**Schizosaccharomyces pombe mlo1 (Protein mlo1) [O74871]**

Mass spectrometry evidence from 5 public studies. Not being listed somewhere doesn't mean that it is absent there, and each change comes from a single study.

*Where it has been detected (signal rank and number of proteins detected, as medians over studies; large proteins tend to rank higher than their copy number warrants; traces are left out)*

cultured cells: no. 780 of 1800 (4 studies, 760 to 1400)

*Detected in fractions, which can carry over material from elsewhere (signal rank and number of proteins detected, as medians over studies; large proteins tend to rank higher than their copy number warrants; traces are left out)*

cultured cells, culture medium: no. 130 of 2800 (1 study)

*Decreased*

fission yeast p41-nmt1:slp1 cells grown in EMM; thiamine (6 h, slp1 repression) vs 0 h: 1.5× (n=4)
culture medium of Schizosaccharomyces pombe cells grown in defined synthetic medium for 12 h; phosphate starvation for 12 h vs phosphate-replete medium: 1.5× (n=3)